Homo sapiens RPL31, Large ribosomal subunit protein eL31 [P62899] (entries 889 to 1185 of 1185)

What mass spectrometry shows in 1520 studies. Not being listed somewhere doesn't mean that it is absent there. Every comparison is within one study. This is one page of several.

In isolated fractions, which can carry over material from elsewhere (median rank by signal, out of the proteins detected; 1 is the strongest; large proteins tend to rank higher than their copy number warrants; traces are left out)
- ARPE-19 cells, late endosomes — no. 140 of 2400 (1 study)
- melanoma cells, 60S ribosomal subunits — no. 40 of 200 (1 study)
- umbilical vein endothelial cells, mitochondria (Homo sapiens with Acinetobacter baumannii) — no. 150 of 2600 (1 study)
- NCCIT cells, membranes — no. 170 of 3400 (1 study)
- HEK293 cells, exported nanoparticle-condensate complexes — no. 150 of 2500 (1 study)
- SH-SY5Y cells, plasma membrane — no. 200 of 4600 (1 study)
- Kelly cells, plasma membrane — no. 180 of 3400 (1 study)
- U2OS cells, nucleus — no. 150 of 2300 (2 studies, 120 to 180)
- melanoma cells, 80S monosomes — no. 53 of 250 (1 study)
- K562 cells, mitochondria insoluble fraction — no. 180 of 2700 (1 study)
- BEAS-2B cells, nucleus — no. 220 of 3600 (1 study)
- IMR-5 cells, plasma membrane — no. 260 of 4500 (1 study)
- fibroblasts, mitochondria-enriched membranes — no. 220 of 3100 (1 study)
- 16HBE14o- cells, microvesicles — no. 250 of 3800 (1 study)
- KE-37 cells, centrosomes — no. 220 of 3000 (1 study)
- A549 cells, nucleus — no. 160 of 1500 (1 study)
- endothelial cells, extracellular vesicles — no. 140 of 1100 (1 study)
- SK-N-AS cells, plasma membrane — no. 280 of 4400 (1 study)
- U2OS cells, mitochondria-enriched membranes — no. 260 of 3900 (1 study)
- 16HBE14o- cells, microvesicles (Homo sapiens with Mycobacteroides abscessus) — no. 290 of 4500 (1 study)
- KG-1a cells, SMA-resistant membranes — no. 220 of 2700 (1 study)
- liver, RIPA-insoluble fraction — no. 170 of 1600 (1 study)
- HPDE6-C7 cells, cell-derived extracellular matrix — no. 100 of 570 (1 study)
- HEK293F cells, nucleus — no. 310 of 5100 (1 study)
- kidney organoids, cellular fraction — no. 280 of 4100 (1 study)
- SW1353 cells, ribosomes — no. 84 of 360 (1 study)
- AGS cells, extracellular vesicles (Homo sapiens with Helicobacter pylori) — no. 180 of 1600 (1 study)
- AC16 cells, extracellular vesicles — no. 200 of 2000 (1 study)
- endometrial tumor, extracellular vesicles — no. 140 of 900 (1 study)
- MCF7 cells, nucleus — no. 150 of 980 (1 study)
- PLB-985 cells, extracellular vesicles — no. 180 of 1400 (1 study)
- fibroblasts, organelles (Homo sapiens with Murine respirovirus) — no. 400 of 6700 (1 study)
- neuroblastoma xenograft, plasma membrane — no. 320 of 4300 (1 study)
- U2OS cells, SDS-insoluble fraction — no. 160 of 1000 (1 study)
- SH-SY5Y cells, extracellular neuromelanin-like granules — no. 220 of 1900 (1 study)
- vascular smooth muscle cells, extracellular vesicles — no. 320 of 3900 (1 study)
- stomach, ultrafiltrate fraction (<10 kDa) — no. 100 of 410 (1 study)
- NGP cells, plasma membrane — no. 380 of 5500 (1 study)
- liver, microsomes — no. 320 of 3800 (1 study)
- HT-1197 cells, amyloid fraction — no. 200 of 1500 (1 study)
- fibroblasts, organelles — no. 430 of 6700 (1 study)
- coronary artery endothelial cells, nucleus — no. 180 of 1200 (1 study)
- lung, insoluble fraction — no. 200 of 1400 (1 study)
- THP-1 cells, culture medium — no. 240 of 2000 (1 study)
- engineered vascular tissue, ECM-enriched extract (guanidine) — no. 490 of 7800 (1 study)
- SH-SY5Y cells, cell surface — no. 270 of 2300 (1 study)
- stomach, ultrafiltrate below 10 kDa — no. 230 of 1700 (1 study)
- HEK293T cells, extracellular vesicles — no. 260 of 2100 (3 studies, 260 to 950)
- HAP1 cells, mitochondria — no. 300 of 2700 (1 study)
- activated naive B cells, cytoplasm — no. 140 of 560 (1 study)
- NCI-H358 tumoroids, extracellular matrix extract — no. 290 of 2500 (1 study)
- glioblastoma cells, mitochondria-associated membranes — no. 510 of 7500 (1 study)
- breast cancer bone metastatic cells, Dact1 condensates — no. 200 of 1100 (1 study)
- K562 cells, mitochondria soluble fraction — no. 290 of 2200 (1 study)
- AMO-1 cells, cell surface — no. 320 of 2600 (3 studies, 93 to 440)
- breast fibroblasts, extracellular vesicles — no. 270 of 1900 (1 study)
- MT-2 cells, culture medium (Homo sapiens with human T-lymphotropic virus 1) — no. 190 of 830 (1 study)
- kidney organoids, extracellular matrix — no. 390 of 3500 (1 study)
- K562 cells, lysosomes — no. 420 of 3700 (1 study)
- NB-EBC1 cells, plasma membrane — no. 490 of 5000 (1 study)
- HCT116 cells, cytoplasm — no. 400 of 3200 (1 study)
- liver, RIPA-soluble fraction — no. 340 of 2200 (1 study)
- cardiac progenitor cells, extracellular vesicles — no. 220 of 880 (1 study)
- KBM-7 cells, chromatin — no. 430 of 3200 (1 study)
- HEK293 cells, mitochondria — no. 450 of 3400 (5 studies, 180 to 810)
- iPSC-derived astrocytes, extracellular vesicles (Homo sapiens with JC polyomavirus) — no. 460 of 3600 (1 study)
- A549 cells, early endosomes (Homo sapiens with Influenza A virus) — no. 660 of 7400 (1 study)
- HEK293 cells, soluble fraction — no. 510 of 4300 (1 study)
- MCF-7 cells, extracellular vesicles — no. 380 of 2400 (2 studies, 210 to 550)
- HepG2 cells, mitochondria — no. 320 of 1700 (1 study)
- HCT116 cells, nucleus — no. 440 of 3100 (2 studies, 240 to 640)
- U937 cells, culture medium — no. 360 of 2100 (1 study)
- appendix, lysosome-enriched fraction — no. 370 of 2100 (1 study)
- SK-OV-3 cells, extracellular vesicles — no. 270 of 1200 (1 study)
- naive pluripotent stem cells, chromatin — no. 600 of 5600 (1 study)
- monocyte-derived macrophages, culture medium — no. 250 of 930 (1 study)
- HEK293T cells, mitochondria — no. 440 of 2800 (3 studies, 230 to 470)
- brain white matter, myelin — no. 570 of 4600 (1 study)
- KU812 cells, RNA-binding proteome — no. 320 of 1400 (1 study)
- HEK293 cells, nucleoplasm — no. 530 of 3700 (2 studies, 180 to 880)
- rhabdomyosarcoma cells, membranes — no. 580 of 4500 (1 study)
- PLB-985 cells, extracellular vesicles (Homo sapiens with Aspergillus fumigatus) — no. 340 of 1500 (1 study)
- BV-173 cells, cell surface — no. 450 of 2500 (1 study)
- HEK293T cells, FUS droplets — no. 440 of 2400 (1 study)
- Jurkat cells, nucleus — no. 390 of 1900 (1 study)
- BJ fibroblasts, protein aggregates — no. 350 of 1500 (1 study)
- Ewing sarcoma xenograft tumors, plasma membrane (Homo sapiens with Mus musculus) — no. 390 of 1800 (1 study)
- HCT116 cells, membranes — no. 520 of 3100 (2 studies, 440 to 600)
- SU-DHL-5 cells, chromatin — no. 550 of 3400 (1 study)
- metastatic melanoma tissue, extracellular vesicles — no. 740 of 6000 (1 study)
- Huh7 cells, cytoplasm — no. 730 of 5700 (1 study)
- Jurkat cells, extracellular vesicles — no. 540 of 3100 (2 studies, 430 to 640)
- SW480 cells, culture medium — no. 700 of 5100 (1 study)
- U2OS cells, chromatin — no. 600 of 3600 (2 studies, 110 to 1100)
- liver, low-speed pellet — no. 610 of 3600 (1 study)
- myeloma plasma cells, cell surface — no. 450 of 2000 (1 study)
- MOLM-14 cells, extracellular vesicles — no. 540 of 2800 (1 study)
- MDA-MB-231 cells, mitochondria — no. 470 of 2100 (1 study)
- PNT2 cells, membranes — no. 560 of 3000 (1 study)
- MRC-5 cells, membranes — no. 550 of 2800 (1 study)
- myoblasts, membranes — no. 580 of 3000 (1 study)
- ARH-77 cells, cell surface — no. 530 of 2500 (1 study)
- PANC-1 cells, extracellular vesicles — no. 540 of 2500 (1 study)
- Man-13 embryonic stem cells, culture medium — no. 520 of 2300 (1 study)
- MIA PaCa-2 cells, membranes — no. 520 of 2300 (1 study)
- HEK293 cells, cytosol — no. 650 of 3500 (1 study)
- BEL-1 cells, cell surface — no. 530 of 2300 (1 study)
- pancreatic stellate cells, culture medium — no. 510 of 2100 (1 study)
- engineered vascular tissue, soluble extract — no. 1000 of 8100 (1 study)
- iPSC-derived astrocytes, extracellular vesicles — no. 680 of 3600 (1 study)
- SK-BR-3 cells, membranes — no. 570 of 2500 (1 study)
- iPSC-derived motor neurons, synaptosomes — no. 660 of 3300 (1 study)
- fetal cortex cerebroids, soluble ECM fraction — no. 610 of 2800 (1 study)
- L363 cells, cell surface — no. 640 of 3000 (1 study)
- cerebral cortex, microvessels — no. 920 of 6100 (1 study)
- HAP1 cells, nucleus — no. 590 of 2400 (1 study)
- MCF-12F cells, mitochondria — no. 550 of 2100 (1 study)
- pancreatic stellate cells, cell surface — no. 510 of 1800 (1 study)
- RPMI 8226 cells, cell surface — no. 660 of 2900 (2 studies, 640 to 680)
- Expi293F cells, extracellular vesicles — no. 660 of 2900 (1 study)
- T47D cells, mitochondria — no. 570 of 2100 (1 study)
- colorectal cancer organoids, culture medium — no. 760 of 3700 (1 study)
- C-33 A cells, cytoplasm — no. 610 of 2300 (1 study)
- HEK293 cells, culture medium — no. 640 of 2500 (1 study)
- KOPN-8 cells, cell surface — no. 590 of 2100 (1 study)
- HCT116 cells, mitochondria — no. 690 of 2700 (1 study)
- virions (Human betaherpesvirus 5 with Homo sapiens) — no. 630 of 2300 (2 studies, 470 to 800)
- MOLM-13 cells, mitochondria — no. 620 of 2100 (1 study)
- RPE1 cells, chromatin — no. 920 of 4600 (1 study)
- H1299 cells, nuclear inclusions — no. 790 of 3300 (1 study)
- MEG-01 cells, secretome — no. 670 of 2300 (1 study)
- fetal cortex cerebroids, cellular CHAPS-soluble fraction — no. 740 of 2700 (1 study)
- fibroblasts, mitochondria — no. 700 of 2300 (1 study)
- fibroblasts, nucleus — no. 1200 of 6600 (1 study)
- KM12L4a cells, culture medium — no. 770 of 2700 (1 study)
- PC-3 cells, membranes — no. 1000 of 4600 (1 study)
- A549 cells, late endosomes (Homo sapiens with Influenza A virus) — no. 1300 of 7200 (1 study)
- spinal cord, synaptoneurosomes — no. 1100 of 5500 (1 study)
- fibroblasts, nucleus (Homo sapiens with Murine respirovirus) — no. 1300 of 6600 (1 study)
- pancreatic cancer cell lines, culture medium — no. 1100 of 4100 (1 study)
- K562 cells, mitochondria — no. 940 of 3100 (1 study)
- LAPC-4 cells, extracellular vesicles — no. 1300 of 5600 (1 study)
- lung cancer cell lines, culture medium — no. 1100 of 4100 (1 study)
- fibroblasts, cytosol (Homo sapiens with Murine respirovirus) — no. 1800 of 5900 (1 study)

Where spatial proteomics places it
- ribosome — Flp-In 293 cells, U2OS cells, THP-1 cells, iNeurons, CFBE41o- cells

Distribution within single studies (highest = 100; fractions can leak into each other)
- induced pluripotent stem cells 100, neural progenitor cells 46, cortical neurons 22
- hepatocytes 100, liver sinusoidal endothelial cells 78, hepatic stellate cells 71, Kupffer cells 20
- BEL-1 cells cell surface 100, KOPN-8 cells cell surface 91, BV-173 cells cell surface 87, SEM cells cell surface 66, down to SUP-B15 cells cell surface 38
- SD-1 cells 100, U-937 cells 87, SET-2 cells 76, HEL92.1.7 cells 75, down to ML-2 cells 34
- KYSE-270 cells 100, SU.86.86 cells 93, COR-L24 cells 63, TT cells 39
- medial ganglionic eminence 100, lateral ganglionic eminence 75, striatum 61, dorsal subventricular zone 60, down to subplate 37
- MKN cells 100, HFE cells 51
- HPAC cells 100, Panc 10.05 cells 83, AsPC-1 cells 72, PANC-1 cells 72, down to SW1990 cells 23
- pancreatic stellate cells 100, PANC-1 and stellate cell co-culture 13, PANC-1 cells 13
- pancreatic stellate cells 100, PANC-1 cells 28, PANC-1 and stellate cell co-culture 26
- bone marrow reticulocytes 100
- fractions of HEK293T cells: microsomes 100, whole 14, REEP5-positive ER membrane vesicles 10
- fractions of HEK293T cells: microsomes 100, whole 15, SEC61b-positive ER membrane vesicles 6
- fractions of MDA-MB-231 cells: blebbisomes 100, large extracellular vesicles 33, small extracellular vesicles 30, motile vesicles 29

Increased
- human A375 melanoma cells | BRAF inhibitor-resistant vs sensitive A375 cells | 4.3× (n=3)
- human A375 melanoma cells | CR-1-31-B (10 nM, 36 h) vs DMSO | 1.8× (n=4)
- primary B cells isolated from human peripheral blood and cultured | EBV infection (2 days) vs uninfected | 1.4× (n=3)
- primary B cells isolated from human peripheral blood and cultured | EBV infection (4 days) vs uninfected | 1.6× (n=3)
- primary B cells isolated from human peripheral blood and cultured | EBV infection (7 days) vs uninfected | 1.6× (n=3)
- primary B cells isolated from human peripheral blood and cultured | EBV infection (14 days) vs uninfected | 1.7× (n=3)
- primary B cells isolated from human peripheral blood and cultured | EBV infection (28 days) vs uninfected | 1.4× (n=3)
- purified blood neutrophil granulocytes from humans | chronic granulomatous disease vs healthy | 1.7× (n=5)
- concentrated conditioned medium of human bone marrow-derived multipotent stromal cells cultured in serum-free medium | CHIR99021 vs untreated | 1.9× (n=4)
- surgically resected breast tissue from patients with triple-negative breast cancer | triple-negative breast tumor vs matched adjacent non-tumor tissue | 2.1× (n=9)
- primary chronic lymphocytic leukemia B cells from peripheral blood of patients, cultured ex vivo | 48 h after BCR stimulation vs before stimulation | 2.1× (n=6)
- primary chronic lymphocytic leukemia B cells from peripheral blood of patients, cultured ex vivo | 96 h after BCR stimulation vs before stimulation | 2.8× (n=6)
- extracellular vesicles isolated from the interstitium of human colon tissue | colon tumour vs non-tumour mucosa | 2.6× (n=10)
- human colorectal cancer patient-derived organoid cells | IKKα knockout vs wild type | 2.5× (n=3)
- human HL-60 clone 15 cells | sodium butyrate (0.5 mM, 5 days) vs undifferentiated | 1.6× (n=4)
- human HL-60 clone 15 cells | sodium butyrate plus IL-5 (5 days) vs undifferentiated | 1.8× (n=4)
- human HT-29 colorectal adenocarcinoma cells | 50 µM mitragynine (24 h) vs DMSO vehicle | 1.5× (n=5)
- human Huh7 hepatoma cells | MERS-CoV infection (24 h) vs mock | 1.4× (n=3)
- human Huh7.5 hepatoma cells transduced with lentivirus | Zika virus infection vs mock, in empty-vector control cells | 3.9× (n=4)
- human Huh7.5 hepatoma cells transduced with lentivirus | dengue virus 2 infection vs mock, in empty-vector control cells | 3× (n=5)
- human induced pluripotent stem cells 201B7 vs human dermal fibroblasts HDF1388 in culture | iPSC 201B7 vs parental dermal fibroblasts | 1.7× (n=3)
- small extracellular vesicles from the supernatant of human iPSC-derived astrocytes | JC polyomavirus infection (day 21) vs mock infection | 1.7× (n=4)
- human Ff-I01 iPSCs differentiated into hepatocyte-like cells in 2D culture | day 21 of differentiation vs day 0 iPSCs | 1.3× (n=3)
- NP-40-soluble proteins of human K562 cells | heat shock (1 h recovery) vs mock shock | 1.4× (n=3)
- NP-40-soluble proteins of human K562 cells | heat shock (2 h recovery) vs mock shock | 1.4× (n=3)
- fresh-frozen tumour tissue from patients with liver or bile duct cancers | hepatocellular carcinoma vs intrahepatic cholangiocarcinoma on normal liver | 2.3× (n=6)
- liver tissue of hepatocellular carcinoma patients | hepatocellular carcinoma tumor vs matched adjacent non-tumor tissue | 2.7× (n=8)
- human LM3 hepatocellular carcinoma cells | MALAT1 knockdown vs negative control | 1.7× (n=3)
- WHO grade I meningioma tumour tissue from patients | formalin-fixed paraffin-embedded vs fresh frozen preservation | 4.3× (n=8)
- human induced pluripotent stem cell-derived retinal pigment epithelium monolayers | 12 h after enzymatic dissociation vs undissociated monolayer | 1.6× (n=3)
- human induced pluripotent stem cell-derived retinal pigment epithelium monolayers | 48 h after enzymatic dissociation vs undissociated monolayer | 1.4× (n=3)
- proteinase K-resistant amyloid-enriched pellet from human RT4 bladder cancer cells | formic acid vs water resuspension of the pellet | 4.1× (n=3)
- human thymus tissue | type B3 thymoma vs type A thymoma | 2.5× (n=5)

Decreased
- human A549 lung carcinoma cells (lysate) | actinomycin D + nutlin-3a vs untreated | 1.8× (n=3)
- human ASC/TERT1 adipose-derived mesenchymal stem cells carrying an empty vector | osteogenic induction for 14 days vs growth medium (day 0), mock control cells | 2.1× (n=3)
- sorted CD14++CD16- classical blood monocytes of adults | ARDS vs healthy control | 2× (n=4)
- brain organoids derived from human induced pluripotent stem cells | prototypic OROV BeAn infection vs mock | 4.4× (n=3)
- brain organoids derived from human induced pluripotent stem cells | novel reassortant OROV infection vs mock | 3× (n=3)
- human BT-549 breast cancer cells vs human MCF-10A breast epithelial cells | BT-549 triple-negative breast cancer cells vs non-tumorigenic MCF-10A cells | 1.6× (n=9)
- chronically stimulated human primary CD8+ T cells expanded in culture | TWS119 (7 µmol/L) vs DMSO | 3× (n=3)
- human cerebral organoids derived from stem cells | day 43 vs day 0 of differentiation | 1.6× (n=4)
- human cerebral organoids derived from stem cells | day 70 vs day 0 of differentiation | 2× (n=4)
- human cerebral organoids derived from stem cells | day 120 vs day 0 of differentiation | 2× (n=4)
- cortical neurons differentiated from human induced pluripotent stem cells vs neural progenitor cells differentiated from human induced pluripotent stem cells | neurons vs neural progenitor cells | 2.1× (n=6)
- 10-week cortical organoids differentiated from human induced pluripotent stem cells vs human induced pluripotent stem cells (UCLiOO017-A-1 line) | cortical organoids (IDMA medium) vs undifferentiated iPSCs | 2.2× (n=3)
- 10-week cortical organoids differentiated from human induced pluripotent stem cells vs human induced pluripotent stem cells (UCLiOO017-A-1 line) | cortical organoids (BrainPhys medium) vs undifferentiated iPSCs | 3.8× (n=3)
- cultured human cells | FBL knockdown vs scrambled control, 96 h | 1.6× (n=3)
- human neural stem cells differentiated in culture for 14 days vs human neural stem cells in culture | 14 days of differentiation (PBS) vs undifferentiated | 3.5× (n=3)
- human neocortex-derived neuroepithelial stem cell cultures | 30 days of differentiation vs undifferentiated stem cells | 1.9× (n=3)
- human neocortex-derived neuroepithelial stem cell cultures | 60 days of differentiation vs undifferentiated stem cells | 1.7× (n=3)
- human neocortex-derived neuroepithelial stem cell cultures | 90 days of differentiation vs undifferentiated stem cells | 1.9× (n=3)
- human neocortex-derived neuroepithelial stem cell cultures | 120 days of differentiation vs undifferentiated stem cells | 1.7× (n=2)
- esophageal biopsies from humans | Barrett's esophagus vs normal esophagus | 1.9× (n=5)
- microdissected parenchymal regions of pancreas from pancreatic ductal adenocarcinoma patients | neoplastic parenchyma vs histologically healthy acinar parenchyma | 2.2× (n=9)
- nuclear fraction of primary human foreskin fibroblasts | HSV-1 RF (3 h) vs mock | 1.6× (n=3)
- human HCT116 colorectal cancer cells | CSC-enriched spheroids in serum-free 3D culture vs adherent parental cells in serum-containing medium | 4.2× (n=3)
- crude chromatin fraction of human HEK293 cells | heat shock vs control | 2× (n=3)
- 3D spheroids of primary human hepatocytes | serum-free substitute vs fetal bovine serum at seeding, 3 weeks culture | 2.3× (n=4)
- human HL-60 acute myeloid leukemia cells | venetoclax-azacitidine resistant subline vs parental | 2× (n=4)
- secreted proteins in serum-free conditioned medium of human HS-5 bone marrow stromal cells | LYN knockout vs wild type | quantified only in LYN WT (n=3)
- human hTERT RPE-1 retinal pigment epithelial cells | ionizing radiation-induced senescence vs proliferating cells | 1.6× (n=4)
- polysomes isolated from human Huh7 cells | poliovirus (3 h) vs mock | 2.6× (n=3)
- polysomes isolated from human Huh7 cells | poliovirus (4 h) vs mock | 1.8× (n=3)
- human imBMEP-A immortalized bone marrow erythroid progenitor cells | day 7 vs day 0 of differentiation | 1.9× (n=8)
- human hiPSC-derived Ngn2-induced neurons vs human hiPSCs | Ngn2-induced neurons (18 days) vs hiPSCs | 6× (n=2)
- H9 human embryonic stem cells differentiating into induced neurons by NGN2 induction | day 2 vs day 0 of neuronal differentiation | 1.4× (n=2)
- H9 human embryonic stem cells differentiating into induced neurons by NGN2 induction | day 4 vs day 0 of neuronal differentiation | 1.7× (n=2)
- H9 human embryonic stem cells differentiating into induced neurons by NGN2 induction | day 6 vs day 0 of neuronal differentiation | 1.8× (n=2)
- H9 human embryonic stem cells differentiating into induced neurons by NGN2 induction | day 8 vs day 0 of neuronal differentiation | 2× (n=2); this study has 2 more such comparisons
- human iPSC-derived NGN2-induced glial-free excitatory neurons (igNeurons) differentiated from iPSCs | 9 days of differentiation vs undifferentiated iPSCs | 3.2× (n=3)
- human iPSC-derived NGN2-induced glial-free excitatory neurons (igNeurons) differentiated from iPSCs | day 40 neurons vs undifferentiated iPSCs | 6.4× (n=3)
- human iPSC-derived cells carrying doxycycline-inducible NGN2, cultured feeder-free | day 7 of neuronal induction vs undifferentiated iPSCs | 2.2× (n=3)
- human iPSC-derived cells carrying doxycycline-inducible NGN2, cultured feeder-free | day 14 of neuronal induction vs undifferentiated iPSCs | 2.6× (n=3)
- human iPSC-derived cardiomyocytes | day 60 vs day 5 of maturation, cTnC D65A mutant | 7.5× (n=3)
- human KOLF2.1J iPSCs differentiated into neurons in culture | day 7 of neuronal differentiation vs undifferentiated iPSCs | 2.5× (n=5)
- human KOLF2.1J iPSCs differentiated into neurons in culture | day 10 of neuronal differentiation vs undifferentiated iPSCs | 3.4× (n=5)
- human KOLF2.1J iPSCs differentiated into neurons in culture | day 14 of neuronal differentiation vs undifferentiated iPSCs | 2.7× (n=5)
- human KOLF2.1J iPSCs differentiated into neurons in culture | day 21 of neuronal differentiation vs undifferentiated iPSCs | 2.7× (n=5)
- human KOLF2.1J iPSCs differentiated into neurons in culture | day 28 of neuronal differentiation vs undifferentiated iPSCs | 3.4× (n=5)
- human NGN3-inducible iPSC-derived neurons (NGN3m line) differentiated in culture | day 5 vs day 0 of doxycycline-induced NGN3 differentiation | 2.2× (n=3)
- human NGN3-inducible iPSC-derived neurons (NGN3m line) differentiated in culture | day 5 vs day 3 of doxycycline-induced NGN3 differentiation | 2× (n=3)
- human Ff-I01 iPSCs differentiated into hepatocyte-like cells in 2D culture | day 7 of differentiation vs day 0 iPSCs | 1.8× (n=3)
- human LUHMES cells differentiated towards neurons in culture | day 15 of differentiation vs day 0, wild type | 2.1× (n=3)
- human MCF-7 breast cancer cells FACS-sorted from 3D spheroids | co-culture with neural progenitor cells vs spheroids alone | 1.5× (n=4)
- human MDA-MB-231 breast cancer cells | palbociclib (7 days) vs DMSO, in serum-containing medium | 1.8× (n=2)
- human MDA-MB-231 breast cancer cells | palbociclib (7 days) vs DMSO, serum-free medium for the last 24 h | 1.4× (n=3)
- human MDA-MB-231 breast cancer cells vs human MCF-10A breast epithelial cells | MDA-MB-231 triple-negative breast cancer cells vs non-tumorigenic MCF-10A cells | 1.5× (n=9)
- human iPSC-derived patterned motor neurons | differentiation time point 10 vs time point 1 | 2.3× (n=2)
- neural progenitor cells differentiated from human induced pluripotent stem cells vs human induced pluripotent stem cells | neural progenitor cells vs pluripotent stem cells | 2.2× (n=6)
- 3D neural stem cell spheroids derived from human SBAD2 iPSCs by neural induction vs human SBAD2 induced pluripotent stem cells | day 21 neural stem cells vs day 0 iPSCs | 2.3× (n=5)
- formalin-fixed paraffin-embedded pancreas tissue from people | acinar cell carcinoma vs normal | 1.5× (n=9)
- formalin-fixed paraffin-embedded pancreas tissue from people | pancreatic ductal adenocarcinoma vs normal | 3.2× (n=9)
- human PaTu-8902 pancreatic cancer cells | 5 uM brequinar (24 h) vs DMSO | 1.3× (n=3)
- human PaTu-8902 pancreatic cancer cells | 500 nM brequinar (7 days) vs DMSO | 1.7× (n=3)
- human PaTu-8902 pancreatic cancer cells | 5 uM brequinar (7 days) vs DMSO | 2.7× (n=3)
- human ReNcell neural stem cells differentiated into neurons | day 8 vs day 0 of neuronal induction, 2D culture | 1.5× (n=2)
- human ReNcell neural stem cells differentiated into neurons | day 18 vs day 0 of neuronal induction, 2D culture | 1.7× (n=2)
- human ReNcell neural stem cells differentiated into neurons | day 8 vs day 0 of neuronal induction, 3D culture | 1.5× (n=2)
- human ReNcell neural stem cells differentiated into neurons | day 18 vs day 0 of neuronal induction, 3D culture | 1.9× (n=2)
- human SH-SY5Y neuroblastoma cells | differentiated vs undifferentiated, wild type | 1.5× (n=3)
- human SH-SY5Y neuroblastoma cells | retinoic acid in 10% FBS for 6 days vs undifferentiated | 1.8× (n=3)
- human SH-SY5Y neuroblastoma cells | retinoic acid then retinoic acid plus TPA in 10% FBS for 6 days vs undifferentiated | 1.8× (n=3)
- human SH-SY5Y neuroblastoma cells | retinoic acid in 3% FBS for 6 days vs undifferentiated | 1.6× (n=3)
- full-thickness skin biopsies from leg wounds of healthy older adults | 2 days after wounding vs 1 day after wounding | 1.8× (n=14)
- skin tape strips from adults with moderate-to-severe atopic dermatitis, abrocitinib arm | abrocitinib 4 weeks vs before treatment, lesional skin | 1.7× (n=11)
- sonicate fluid from arthroplasty components removed at revision surgery from people | periprosthetic joint infection vs non-infectious arthroplasty failure | 3.4× (n=24)
- patient-derived SU-DIPGXIII diffuse midline glioma cells | FB23-2 (8 µM, 24 h) vs DMSO | 1.8× (n=3)
- human SW620 colorectal cancer cells | oxaliplatin vs untreated, both with scramble siRNA | 8.7× (n=3)
- human SW620 colorectal cancer cells | oxaliplatin vs untreated, both with OGT knockdown | 33× (n=3)
- culture supernatant of human U937 cells | TNF plus Smac mimetic plus IDN-6556 (3 h) vs untreated | 1.7× (n=4)
- human U937 promonocytic cells | DON vs untreated | 1.4× (n=3)
- human U937 promonocytic cells | DON plus prostratin vs untreated | 1.4× (n=3)
- tissue-engineered human veins | reconditioning with whole blood vs decellularized | 1.7× (n=15)
- human WI-38 fibroblast cells | aging vs control | 1.5×

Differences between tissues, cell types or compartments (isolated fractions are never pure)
- Homo sapiens A549 cells | late vs early endosomes, infected without amphotericin B | 2.1× lower (n=3)
- washed milk fat globules from human breast milk | milk fat globule membrane fraction vs intact milk fat globules | 3.8× lower (n=12)
- Homo sapiens CD4+ T cells | membrane/organelle fraction vs cytosol, resting cells | 1.8× lower (n=3)
- Homo sapiens cultured cells | nucleus vs cytoplasm in mock-infected cells | 2× higher (n=4)
- conditioned medium of human DiFi colorectal cancer cells | supermeres vs extracellular vesicle pellet, 3D culture | quantified only in EV pellet 3D (n=3)
- Homo sapiens | foreskin fibroblasts vs HS980 embryonic stem cells | 1.4× lower (n=3)
- Homo sapiens hCMEC/D3 cells | plasma membrane vs crude membrane in hCMEC/D3 cells | 1.5× lower (n=3)
- Homo sapiens HEK293F cells | nuclear fraction vs cytoplasmic fraction | 2.2× lower (n=4)
- human HEK293T cells expressing cleavable epitope-tagged REEP5 | microsomes vs cell lysate | 6.7× higher (n=3)
- human HEK293T cells expressing cleavable epitope-tagged SEC61b | microsomes vs cell lysate | 6.5× higher (n=3)
- extracellular vesicles from conditioned medium of human Jurkat cells | 30,000 g pellet vs 10,000 g pellet | 1.7× lower (n=3)
- extracellular vesicles from conditioned medium of human Jurkat cells | 100,000 g pellet vs 10,000 g pellet | 1.5× lower (n=3)
- Homo sapiens | KURAMOCHI vs NIHOVCAR3 cells | 1.6× lower (n=6)
- Homo sapiens | monocytes vs CD8+ T cells | 1.6× lower (n=4)
- Homo sapiens | islets vs exocrine tissue, non-pregnant | 2.1× lower (n=6)
- human SW480 colorectal cancer cells | small extracellular vesicles vs cell lysate | 4.4× lower (n=3)
- human SW480 colorectal cancer cells | small membrane-bound remnants vs cell lysate | 1.9× lower (n=3)
- human SW620 colorectal cancer cells | small membrane-bound remnants vs cell lysate | 1.6× lower (n=3)

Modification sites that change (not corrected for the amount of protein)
- K101 acetylation (P62899): human HAP1 cells | HDAC3 knockout with catalytically inactive HDAC3 vs wild type | 1.5× lower (n=3)
- S98 phosphorylation (P62899): human NCI-H358 lung cancer cells | MRTX1257 (72 h) vs DMSO | 1.4× lower (n=4)
- S98 phosphorylation (P62899): human OVCAR5 ovarian cancer cells | cisplatin for 24 h vs untreated, V5-CT45 cells | quantified only in CT45 cisplatin 24h (n=4)
- S98 phosphorylation (P62899): human pluripotent stem cells differentiating into cerebral organoids | 8 days vs 0 min of differentiation | 1.3× lower (n=4)
- S98 phosphorylation (P62899): human SW837 colorectal cancer cells | MRTX1257 (24 h) vs DMSO | 1.4× lower (n=4)
- S98 phosphorylation (P62899): human SW837 colorectal cancer cells | MRTX1257 (72 h) vs DMSO | 1.7× lower (n=4)